## Bos taurus Long-chain-fatty-acid--CoA ligase (ACSL6) [A0A3Q1LPX2]

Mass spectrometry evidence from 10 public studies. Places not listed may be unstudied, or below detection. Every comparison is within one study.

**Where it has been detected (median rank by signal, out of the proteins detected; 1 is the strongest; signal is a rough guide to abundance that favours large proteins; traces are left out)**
sperm [#360 of 1700 (3 studies, 280 to 390)]
arcuate nucleus [#770 of 4300 (1 study)]
embryo [#700 of 1700 (1 study)]
8-12 cell embryo [#680 of 1600 (1 study)]
4-6 cell embryo [#700 of 1600 (1 study)]
blastocyst [#830 of 2200 (2 studies, 760 to 900)]
milk somatic cells [#820 of 1500 (1 study)]
anterior pituitary [#1600 of 3800 (1 study)]
testis [#1800 of 4400 (1 study)]